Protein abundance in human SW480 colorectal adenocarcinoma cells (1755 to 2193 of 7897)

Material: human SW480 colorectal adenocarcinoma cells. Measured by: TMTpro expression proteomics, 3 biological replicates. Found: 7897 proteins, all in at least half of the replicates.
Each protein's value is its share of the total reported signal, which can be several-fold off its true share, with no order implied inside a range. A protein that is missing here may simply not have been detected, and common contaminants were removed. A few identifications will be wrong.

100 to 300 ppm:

| Gene name | Protein |
| --- | --- |
| ACAD9 | Complex I assembly factor ACAD9, mitochondrial |
| AFDN | Afadin |
| AGK | Acylglycerol kinase, mitochondrial |
| AKR1C3 | Aldo-keto reductase family 1 member C3 |
| BCAS2 | Pre-mRNA-splicing factor SPF27 |
| CAVIN1 | Caveolae-associated protein 1 |
| CD63 | CD63 antigen |
| CTSA | Lysosomal protective protein |
| CWC15 | Spliceosome-associated protein CWC15 homolog |
| EMD | Emerin |
| FAF1 | FAS-associated factor 1 |
| GNAS | Guanine nucleotide-binding protein G(s) subunit alpha isoforms short |
| GOLGA4 | Golgin subfamily A member 4 |
| GPX4 | Phospholipid hydroperoxide glutathione peroxidase GPX4 |
| LPCAT1 | Lysophosphatidylcholine acyltransferase 1 |
| NIP7 | 60S ribosome subunit biogenesis protein NIP7 homolog |
| NUDT19 | Acyl-coenzyme A diphosphatase NUDT19 |
| PAAF1 | Proteasomal ATPase-associated factor 1 |
| PGM3 | Phosphoacetylglucosamine mutase |
| PLXNB2 | Plexin-B2 |
| PPP2R5D | Serine/threonine-protein phosphatase 2A 56 kDa regulatory subunit delta isoform |
| PRRC1 | Protein PRRC1 |
| PSME4 | Proteasome activator complex subunit 4 |
| RALB | Ras-related protein Ral-B |
| SERPINB5 | Serpin B5 |
| SF3B6 | Splicing factor 3B subunit 6 |
| SGTA | Small glutamine-rich tetratricopeptide repeat-containing protein alpha |
| SMARCAD1 | SWI/SNF-related matrix-associated actin-dependent regulator of chromatin subfamily A containing DEAD/H box 1 |
| SMARCD2 | SWI/SNF-related matrix-associated actin-dependent regulator of chromatin subfamily D member 2 |
| SNX5 | Sorting nexin-5 |
| SORT1 | Sortilin |
| SPEN | Msx2-interacting protein |
| SRPK2 | SRSF protein kinase 2 |
| UFL1 | E3 UFM1-protein ligase 1 |
| WDR5 | WD repeat-containing protein 5 |
| ZNF326 | DBIRD complex subunit ZNF326 |

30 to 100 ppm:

| Symbol | Protein name |
| --- | --- |
| AAMP | Angio-associated migratory cell protein |
| AARSD1 | Alanyl-tRNA editing protein Aarsd1 |
| ABHD11 | sn-1-specific diacylglycerol lipase ABHD11 |
| ABLIM1 | Actin-binding LIM protein 1 |
| ACBD3 | Golgi resident protein GCP60 |
| ACOT13 | Acyl-coenzyme A thioesterase 13 |
| ACSL1 | Long-chain-fatty-acid--CoA ligase 1 |
| ADD1 | Alpha-adducin |
| ADD3 | Gamma-adducin |
| AFAP1L2 | Actin filament-associated protein 1-like 2 |
| AGO2 | Protein argonaute-2 |
| AKR1B1 | Aldo-keto reductase family 1 member B1 |
| AKT2 | RAC-beta serine/threonine-protein kinase |
| ALDH3A2 | Aldehyde dehydrogenase family 3 member A2 |
| ANAPC1 | Anaphase-promoting complex subunit 1 |
| ANAPC7 | Anaphase-promoting complex subunit 7 |
| ANKRD17 | Ankyrin repeat domain-containing protein 17 |
| ANP32E | Acidic leucine-rich nuclear phosphoprotein 32 family member E |
| AP2A2 | AP-2 complex subunit alpha-2 |
| AP3B1 | AP-3 complex subunit beta-1 |
| APIP | Methylthioribulose-1-phosphate dehydratase |
| APP | Amyloid-beta precursor protein |
| APPL1 | DCC-interacting protein 13-alpha |
| ARFGEF2 | Brefeldin A-inhibited guanine nucleotide-exchange protein 2 |
| ARFIP1 | Arfaptin-1 |
| ARHGEF12 | Rho guanine nucleotide exchange factor 12 |
| ARMC1 | Armadillo repeat-containing protein 1 |
| ARMC10 | Armadillo repeat-containing protein 10 |
| ATOX1 | Copper transport protein ATOX1 |
| ATP5F1D | ATP synthase F(1) complex subunit delta, mitochondrial |
| ATP6V1C1 | V-type proton ATPase subunit C 1 |
| ATP6V1E1 | V-type proton ATPase subunit E 1 |
| BIRC6 | Dual E2 ubiquitin-conjugating enzyme/E3 ubiquitin-protein ligase BIRC6 |
| BLVRB | Flavin reductase (NADPH) |
| BRD4 | Bromodomain-containing protein 4 |
| BTAF1 | TATA-binding protein-associated factor 172 |
| BUD23 | 18S rRNA (guanine-N(7))-methyltransferase |
| C11orf54 | Ester hydrolase C11orf54 |
| C11orf98 | Uncharacterized protein C11orf98 |
| C2CD5 | C2 domain-containing protein 5 |
| CASK | Peripheral plasma membrane protein CASK |
| CASP3 | Caspase-3 |
| CBFB | Core-binding factor subunit beta |
| CCDC25 | Coiled-coil domain-containing protein 25 |
| CCDC6 | Coiled-coil domain-containing protein 6 |
| CD151 | CD151 antigen |
| CD2BP2 | CD2 antigen cytoplasmic tail-binding protein 2 |
| CD44 | CD44 antigen |
| CD59 | CD59 glycoprotein |
| CDC123 | Translation initiation factor eIF2 assembly protein |
| CDK12 | Cyclin-dependent kinase 12 |
| CEMIP2 | Cell surface hyaluronidase CEMIP2 |
| CEP170 | Centrosomal protein of 170 kDa |
| CHMP1A | Charged multivesicular body protein 1a |
| CHMP2B | Charged multivesicular body protein 2b |
| CLASP1 | CLIP-associating protein 1 |
| CLASP2 | CLIP-associating protein 2 |
| CLPTM1L | Lipid scramblase CLPTM1L |
| CNPY2 | Protein canopy homolog 2 |
| COPE | Coatomer subunit epsilon |
| COX5A | Cytochrome c oxidase subunit 5A, mitochondrial |
| COX5B | Cytochrome c oxidase subunit 5B, mitochondrial |
| COX6C | Cytochrome c oxidase subunit 6C |
| CPD | Carboxypeptidase D |
| CPSF2 | Cleavage and polyadenylation specificity factor subunit 2 |
| CPT2 | Carnitine O-palmitoyltransferase 2, mitochondrial |
| CREBBP | CREB-binding protein |
| CRIP1 | Cysteine-rich protein 1 |
| CRYZ | Quinone oxidoreductase |
| CSNK1A1 | Casein kinase I isoform alpha |
| CSNK2B | Casein kinase II subunit beta |
| CSRP1 | Cysteine and glycine-rich protein 1 |
| CSTF1 | Cleavage stimulation factor subunit 1 |
| CTPS2 | CTP synthase 2 |
| CTSB | Cathepsin B |
| CYB5B | Cytochrome b5 type B |
| DACH1 | Dachshund homolog 1 |
| DAP3 | Small ribosomal subunit protein mS29 |
| DBR1 | Lariat debranching enzyme |
| DCAF13 | DDB1- and CUL4-associated factor 13 |
| DCK | Deoxycytidine kinase |
| DDI2 | Protein DDI1 homolog 2 |
| DDX20 | Probable ATP-dependent RNA helicase DDX20 |
| DDX41 | Probable ATP-dependent RNA helicase DDX41 |
| DDX50 | ATP-dependent RNA helicase DDX50 |
| DDX52 | Probable ATP-dependent RNA helicase DDX52 |
| DHPS | Deoxyhypusine synthase |
| DHRS4 | Dehydrogenase/reductase SDR family member 4 |
| DHRS7 | Dehydrogenase/reductase SDR family member 7 |
| DHX29 | ATP-dependent RNA helicase DHX29 |
| DIABLO | Diablo IAP-binding mitochondrial protein |
| DIP2B | Disco-interacting protein 2 homolog B |
| DNAAF10 | Dynein axonemal assembly factor 10 |
| DNAJC13 | DnaJ homolog subfamily C member 13 |
| DNAJC19 | Mitochondrial import inner membrane translocase subunit TIM14 |
| DPM1 | Dolichol-phosphate mannosyltransferase subunit 1 |
| DPP9 | Dipeptidyl peptidase 9 |
| DST | Dystonin |
| DTD1 | D-aminoacyl-tRNA deacylase 1 |
| EIF2B1 | Translation initiation factor eIF2B subunit alpha |
| EIF2B2 | Translation initiation factor eIF2B subunit beta |
| EIF4A2 | Eukaryotic initiation factor 4A-II |
| EIF4E2 | Eukaryotic translation initiation factor 4E type 2 |
| ENSA | Alpha-endosulfine |
| EPHX1 | Epoxide hydrolase 1 |
| EPS15L1 | Epidermal growth factor receptor substrate 15-like 1 |
| EPS8L2 | Epidermal growth factor receptor kinase substrate 8-like protein 2 |
| ERLIN1 | Erlin-1 |
| ETHE1 | Persulfide dioxygenase ETHE1, mitochondrial |
| ETNK1 | Ethanolamine kinase 1 |
| EXOC8 | Exocyst complex component 8 |
| EXOSC2 | Exosome complex component RRP4 |
| EXOSC5 | Exosome complex component RRP46 |
| EXOSC7 | Exosome complex component RRP42 |
| F11R | Junctional adhesion molecule A |
| FAF2 | FAS-associated factor 2 |
| FAHD2A | Oxaloacetate tautomerase FAHD2A, mitochondrial |
| FAM162A | Protein FAM162A |
| FAM98A | Protein FAM98A |
| FANCI | Fanconi anemia group I protein |
| FARSA | Phenylalanine--tRNA ligase alpha subunit |
| FERMT2 | Fermitin family homolog 2 |
| FIP1L1 | Pre-mRNA 3'-end-processing factor FIP1 |
| FOXK1 | Forkhead box protein K1 |
| FTO | Alpha-ketoglutarate-dependent dioxygenase FTO |
| GAA | Lysosomal alpha-glucosidase |
| GAPVD1 | GTPase-activating protein and VPS9 domain-containing protein 1 |
| GATAD2A | Transcriptional repressor p66-alpha |
| GATAD2B | Transcriptional repressor p66-beta |
| GCDH | Glutaryl-CoA dehydrogenase, mitochondrial |
| GEMIN4 | Gem-associated protein 4 |
| GET3 | ATPase GET3 |
| GHITM | Growth hormone-inducible transmembrane protein |
| GMFB | Glia maturation factor beta |
| GNL1 | Guanine nucleotide-binding protein-like 1 |
| GOLM1 | Golgi membrane protein 1 |
| GPHN | Gephyrin |
| GPT2 | Alanine aminotransferase 2 |
| GSN | Gelsolin |
| H2BC20P | Putative histone H2B type 2-C |
| H3-3A | Histone H3.3 |
| HDGFL2 | Hepatoma-derived growth factor-related protein 2 |
| HEBP1 | Heme-binding protein 1 |
| HGS | Hepatocyte growth factor-regulated tyrosine kinase substrate |
| HIBCH | 3-hydroxyisobutyryl-CoA hydrolase, mitochondrial |
| HMCES | Abasic site processing protein HMCES |
| HOOK1 | Protein Hook homolog 1 |
| HSD17B11 | Estradiol 17-beta-dehydrogenase 11 |
| HSDL2 | Hydroxysteroid dehydrogenase-like protein 2 |
| HTATIP2 | Protein HTATIP2 |
| IGBP1 | Immunoglobulin-binding protein 1 |
| IK | Protein Red |
| IMPA1 | Inositol monophosphatase 1 |
| IMPDH1 | Inosine-5'-monophosphate dehydrogenase 1 |
| INPP5D | Phosphatidylinositol 3,4,5-trisphosphate 5-phosphatase 1 |
| IPO9 | Importin-9 |
| IQGAP2 | Ras GTPase-activating-like protein IQGAP2 |
| IRF2BP1 | Interferon regulatory factor 2-binding protein 1 |
| IRGQ | Immunity-related GTPase family Q protein |
| ITPR3 | Inositol 1,4,5-trisphosphate-gated calcium channel ITPR3 |
| IWS1 | Protein IWS1 homolog |
| KDM3B | Lysine-specific demethylase 3B |
| KNTC1 | Kinetochore-associated protein 1 |
| KPNA1 | Importin subunit alpha-5 |
| L1RE1 | LINE-1 retrotransposable element ORF1 protein |
| LANCL1 | Glutathione S-transferase LANCL1 |
| LARS2 | Leucine--tRNA ligase, mitochondrial |
| LLGL2 | LLGL scribble cell polarity complex component 2 |
| LRRFIP1 | Leucine-rich repeat flightless-interacting protein 1 |
| LSG1 | Large subunit GTPase 1 homolog |
| LSM14B | Protein LSM14 homolog B |
| LSM2 | U6 snRNA-associated Sm-like protein LSm2 |
| LSM7 | U6 snRNA-associated Sm-like protein LSm7 |
| LSS | Lanosterol synthase |
| LYPLA1 | Acyl-protein thioesterase 1 |
| LYPLA2 | Acyl-protein thioesterase 2 |
| M6PR | Cation-dependent mannose-6-phosphate receptor |
| MAGT1 | Dolichyl-diphosphooligosaccharide--protein glycosyltransferase subunit MAGT1 |
| MAP2K3 | Dual specificity mitogen-activated protein kinase kinase 3 |
| MAP4K4 | Mitogen-activated protein kinase kinase kinase kinase 4 |
| MAPKAPK3 | MAP kinase-activated protein kinase 3 |
| MCTS1 | Malignant T-cell-amplified sequence 1 |
| MEMO1 | Protein MEMO1 |
| MFN2 | Mitofusin-2 |
| MGST3 | Glutathione S-transferase 3, mitochondrial |
| MICOS13 | MICOS complex subunit MIC13 |
| MIPEP | Mitochondrial intermediate peptidase |
| MIX23 | Protein MIX23 |
| MLEC | Malectin |
| MMAB | Corrinoid adenosyltransferase MMAB |
| MOB4 | MOB-like protein phocein |
| MPRIP | Myosin phosphatase Rho-interacting protein |
| MPST | 3-mercaptopyruvate sulfurtransferase |
| MRM3 | rRNA methyltransferase 3, mitochondrial |
| MRPL12 | Large ribosomal subunit protein bL12m |
| MRPL22 | Large ribosomal subunit protein uL22m |
| MRPL37 | Large ribosomal subunit protein mL37 |
| MRPS6 | Small ribosomal subunit protein bS6m |
| MSI2 | RNA-binding protein Musashi homolog 2 |
| MT2A | Metallothionein-2 |
| MTCH2 | Mitochondrial carrier homolog 2 |
| MYO5A | Unconventional myosin-Va |
| MYO6 | Unconventional myosin-VI |
| NAA35 | N-alpha-acetyltransferase 35, NatC auxiliary subunit |
| NADK2 | NAD kinase 2, mitochondrial |
| NCBP2 | Nuclear cap-binding protein subunit 2 |
| NCLN | BOS complex subunit NCLN |
| NDUFA9 | NADH dehydrogenase [ubiquinone] 1 alpha subcomplex subunit 9, mitochondrial |
| NDUFS2 | NADH dehydrogenase [ubiquinone] iron-sulfur protein 2, mitochondrial |
| NDUFS3 | NADH dehydrogenase [ubiquinone] iron-sulfur protein 3, mitochondrial |
| NDUFS6 | NADH dehydrogenase [ubiquinone] iron-sulfur protein 6, mitochondrial |
| NDUFV2 | NADH dehydrogenase [ubiquinone] flavoprotein 2, mitochondrial |
| NEK9 | Serine/threonine-protein kinase Nek9 |
| NFS1 | Cysteine desulfurase |
| NHLRC2 | NHL repeat-containing protein 2 |
| NIT2 | Omega-amidase NIT2 |
| NMD3 | 60S ribosomal export protein NMD3 |
| NOL7 | U3 small nucleolar RNA-associated protein NOL7 |
| NOL8 | Nucleolar protein 8 |
| NOP14 | Nucleolar protein 14 |
| NRDC | Nardilysin |
| NSA2 | Ribosome biogenesis protein NSA2 homolog |
| NT5C2 | Cytosolic purine 5'-nucleotidase |
| NUCB2 | Nucleobindin-2 |
| NUP37 | Nucleoporin Nup37 |
| NUP54 | Nucleoporin p54 |
| NUP85 | Nuclear pore complex protein Nup85 |
| NUP88 | Nuclear pore complex protein Nup88 |
| OCIAD2 | OCIA domain-containing protein 2 |
| ODF2 | Outer dense fiber protein 2 |
| OGFOD1 | Prolyl 3-hydroxylase OGFOD1 |
| OGFR | Opioid growth factor receptor |
| OXSR1 | Serine/threonine-protein kinase OSR1 |
| PAK1IP1 | p21-activated protein kinase-interacting protein 1 |
| PALD1 | Paladin |
| PALS2 | Protein PALS2 |
| PARVA | Alpha-parvin |
| PATL1 | Protein PAT1 homolog 1 |
| PC | Pyruvate carboxylase, mitochondrial |
| PCCA | Propionyl-CoA carboxylase alpha chain, mitochondrial |
| PCID2 | PCI domain-containing protein 2 |
| PCYT1A | Choline-phosphate cytidylyltransferase A |
| PCYT2 | Ethanolamine-phosphate cytidylyltransferase |
| PDCD4 | Programmed cell death protein 4 |
| PDE12 | 2',5'-phosphodiesterase 12 |
| PDLIM1 | PDZ and LIM domain protein 1 |
| PDLIM7 | PDZ and LIM domain protein 7 |
| PDXDC1 | Pyridoxal-dependent decarboxylase domain-containing protein 1 |
| PFDN1 | Prefoldin subunit 1 |
| PFDN5 | Prefoldin subunit 5 |
| PGLS | 6-phosphogluconolactonase |
| PGRMC1 | Membrane-associated progesterone receptor component 1 |
| PHAX | Phosphorylated adapter RNA export protein |
| PHF3 | PHD finger protein 3 |
| PHYHIPL | Phytanoyl-CoA hydroxylase-interacting protein-like |
| PKN1 | Serine/threonine-protein kinase N1 |
| PKP2 | Plakophilin-2 |
| PM20D2 | Xaa-Arg dipeptidase |
| PMM2 | Phosphomannomutase 2 |
| PMVK | Phosphomevalonate kinase |
| PNO1 | RNA-binding protein PNO1 |
| PODXL | Podocalyxin |
| POLD2 | DNA polymerase delta subunit 2 |
| POLDIP2 | Polymerase delta-interacting protein 2 |
| POLDIP3 | Polymerase delta-interacting protein 3 |
| POLR3A | DNA-directed RNA polymerase III subunit RPC1 |
| POP1 | Ribonucleases P/MRP protein subunit POP1 |
| PPFIA1 | Liprin-alpha-1 |
| PPIH | Peptidyl-prolyl cis-trans isomerase H |
| PPP1CA | Serine/threonine-protein phosphatase PP1-alpha catalytic subunit |
| PPP1R8 | Nuclear inhibitor of protein phosphatase 1 |
| PPP4R2 | Serine/threonine-protein phosphatase 4 regulatory subunit 2 |
| PREPL | Prolyl endopeptidase-like |
| PRIM1 | DNA primase small subunit |
| PRKAR1B | cAMP-dependent protein kinase type I-beta regulatory subunit |
| PRKCA | Protein kinase C alpha type |
| PRPF38A | Pre-mRNA-splicing factor 38A |
| PSMB3 | Proteasome subunit beta type-3 |
| PSMD5 | 26S proteasome non-ATPase regulatory subunit 5 |
| PSMD9 | 26S proteasome non-ATPase regulatory subunit 9 |
| PTBP2 | Polypyrimidine tract-binding protein 2 |
| PTDSS1 | Phosphatidylserine synthase 1 |
| PTGES2 | Prostaglandin E synthase 2 |
| PTPN23 | Tyrosine-protein phosphatase non-receptor type 23 |
| PTRHD1 | Putative peptidyl-tRNA hydrolase PTRHD1 |
| PURB | Transcriptional regulator protein Pur-beta |
| QDPR | Dihydropteridine reductase |
| QNG1 | Queuosine 5'-phosphate N-glycosylase/hydrolase |
| RAB13 | Ras-related protein Rab-13 |
| RAB18 | Ras-related protein Rab-18 |
| RAB3GAP1 | Rab3 GTPase-activating protein catalytic subunit |
| RAB5C | Ras-related protein Rab-5C |
| RAB5IF | GEL complex subunit OPTI |
| RABGGTA | Geranylgeranyl transferase type-2 subunit alpha |
| RBBP5 | Retinoblastoma-binding protein 5 |
| RBBP6 | E3 ubiquitin-protein ligase RBBP6 |
| RBM34 | RNA-binding protein 34 |
| RDH13 | Retinol dehydrogenase 13 |
| REXO2 | Oligoribonuclease, mitochondrial |
| RFC1 | Replication factor C subunit 1 |
| RFC3 | Replication factor C subunit 3 |
| RNF25 | E3 ubiquitin-protein ligase RNF25 |
| RO60 | RNA-binding protein RO60 |
| RPL26L1 | Ribosomal protein uL24-like |
| RRP15 | RRP15-like protein |
| RSBN1L | Lysine-specific demethylase RSBN1L |
| RSF1 | Remodeling and spacing factor 1 |
| RSL24D1 | Probable ribosome biogenesis protein RLP24 |
| RTKN | Rhotekin |
| RUFY1 | RUN and FYVE domain-containing protein 1 |
| SARS2 | Serine--tRNA ligase, mitochondrial |
| SCFD1 | Sec1 family domain-containing protein 1 |
| SCYL2 | SCY1-like protein 2 |
| SDAD1 | Protein SDA1 homolog |
| SDF4 | 45 kDa calcium-binding protein |
| SEC16A | Protein transport protein Sec16A |
| SH3BGRL | Adapter SH3BGRL |
| SH3GLB2 | Endophilin-B2 |
| SIPA1L3 | Signal-induced proliferation-associated 1-like protein 3 |
| SLC12A2 | Solute carrier family 12 member 2 |
| SLC25A11 | Mitochondrial 2-oxoglutarate/malate carrier protein |
| SLC7A5 | Large neutral amino acids transporter small subunit 1 |
| SMARCB1 | SWI/SNF-related matrix-associated actin-dependent regulator of chromatin subfamily B member 1 |
| SNRPD1 | Small nuclear ribonucleoprotein Sm D1 |
| SNRPG | Small nuclear ribonucleoprotein G |
| SP1 | Transcription factor Sp1 |
| SPANXA1 | Sperm protein associated with the nucleus on the X chromosome A |
| SPCS3 | Signal peptidase complex subunit 3 |
| SRFBP1 | Serum response factor-binding protein 1 |
| SRP19 | Signal recognition particle 19 kDa protein |
| SSR3 | Translocon-associated protein subunit gamma |
| SSR4 | Translocon-associated protein subunit delta |
| STK38L | Serine/threonine-protein kinase 38-like |
| STK4 | Serine/threonine-protein kinase 4 |
| STRA6 | Receptor for retinol uptake STRA6 |
| STRN | Striatin |
| STX4 | Syntaxin-4 |
| STXBP2 | Syntaxin-binding protein 2 |
| SUGP1 | SURP and G-patch domain-containing protein 1 |
| SUMO2 | Small ubiquitin-related modifier 2 |
| SYNJ2BP | Synaptojanin-2-binding protein |
| SZRD1 | SUZ RNA-binding domain-containing |
| TACC1 | Transforming acidic coiled-coil-containing protein 1 |
| TACC3 | Transforming acidic coiled-coil-containing protein 3 |
| TACO1 | Translational activator of cytochrome c oxidase 1 |
| TCEAL4 | Transcription elongation factor A protein-like 4 |
| TFB2M | Dimethyladenosine transferase 2, mitochondrial |
| TGOLN2 | Trans-Golgi network integral membrane protein 2 |
| THEM6 | Protein THEM6 |
| THOC3 | THO complex subunit 3 |
| THOC7 | THO complex subunit 7 |
| TIMM10 | Mitochondrial import inner membrane translocase subunit Tim10 |
| TIMM13 | Mitochondrial import inner membrane translocase subunit Tim13 |
| TK1 | Thymidine kinase, cytosolic |
| TMA16 | Translation machinery-associated protein 16 |
| TMED7 | Transmembrane emp24 domain-containing protein 7 |
| TMX2 | Thioredoxin-related transmembrane protein 2 |
| TOMM22 | Mitochondrial import receptor subunit TOM22 homolog |
| TOR1AIP1 | Torsin-1A-interacting protein 1 |
| TP53I3 | Quinone oxidoreductase PIG3 |
| TPD52 | Tumor protein D52 |
| TRAF2 | TNF receptor-associated factor 2 |
| TRMT1 | tRNA (guanine(26)-N(2))-dimethyltransferase |
| TRMT61A | tRNA (adenine(58)-N(1))-methyltransferase catalytic subunit TRMT61A |
| TUBB6 | Tubulin beta-6 chain |
| TXNDC17 | Thioredoxin domain-containing protein 17 |
| UAP1 | UDP-N-acetylhexosamine pyrophosphorylase |
| UBA3 | NEDD8-activating enzyme E1 catalytic subunit |
| UBE2O | (E3-independent) E2 ubiquitin-conjugating enzyme |
| UBE2S | Ubiquitin-conjugating enzyme E2 S |
| UBL5 | Ubiquitin-like protein 5 |
| UBR5 | E3 ubiquitin-protein ligase UBR5 |
| UBR7 | Putative E3 ubiquitin-protein ligase UBR7 |
| UBXN1 | UBX domain-containing protein 1 |
| UCK2 | Uridine-cytidine kinase 2 |
| UFC1 | Ubiquitin-fold modifier-conjugating enzyme 1 |
| UQCRFS1 | Cytochrome b-c1 complex subunit Rieske, mitochondrial |
| UQCRQ | Cytochrome b-c1 complex subunit 8 |
| UROD | Uroporphyrinogen decarboxylase |
| USP11 | Ubiquitin carboxyl-terminal hydrolase 11 |
| USP39 | Ubiquitin carboxyl-terminal hydrolase 39 |
| UTP18 | U3 small nucleolar RNA-associated protein 18 homolog |
| VAC14 | Protein VAC14 homolog |
| VCPIP1 | Deubiquitinating protein VCPIP1 |
| VPS26A | Vacuolar protein sorting-associated protein 26A |
| VPS4A | Vacuolar protein sorting-associated protein 4A |
| VTA1 | Vacuolar protein sorting-associated protein VTA1 homolog |
| WASHC2A | WASH complex subunit 2A |
| WDR4 | tRNA (guanine-N(7)-)-methyltransferase non-catalytic subunit WDR4 |
| WDR44 | WD repeat-containing protein 44 |
| WDR46 | WD repeat-containing protein 46 |
| WDR77 | Methylosome protein WDR77 |
| WDR82 | WD repeat-containing protein 82 |
| XAB2 | Pre-mRNA-splicing factor SYF1 |
| YKT6 | Synaptobrevin homolog YKT6 |
| YY1 | Transcriptional repressor protein YY1 |
| ZC3H18 | Zinc finger CCCH domain-containing protein 18 |
| ZC3H8 | Zinc finger CCCH domain-containing protein 8 |
| ZMAT2 | Zinc finger matrin-type protein 2 |
| ZNF185 | Zinc finger protein 185 |
| ZNF330 | Zinc finger protein 330 |
| ZNF512 | Zinc finger protein 512 |
| ZW10 | Centromere/kinetochore protein zw10 homolog |